== Chlamydomonas reinhardtii Eukaryotic translation initiation factor 3 subunit G (CHLRE_06g269450v5) ==

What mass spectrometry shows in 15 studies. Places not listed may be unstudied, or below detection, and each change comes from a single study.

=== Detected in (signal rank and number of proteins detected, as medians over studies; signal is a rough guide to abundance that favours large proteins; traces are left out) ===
cultured cells — no. 610 of 2400 (14 studies, middle half 560 to 860)

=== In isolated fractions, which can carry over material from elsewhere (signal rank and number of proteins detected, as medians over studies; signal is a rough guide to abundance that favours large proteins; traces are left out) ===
cultured cells, membranes — no. 310 of 1800 (1 study)

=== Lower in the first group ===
Chlamydomonas reinhardtii CC-4349 cells grown photoautotrophically | very low CO2 (24 h) vs high CO2, in wild type | 1.6× (n=6)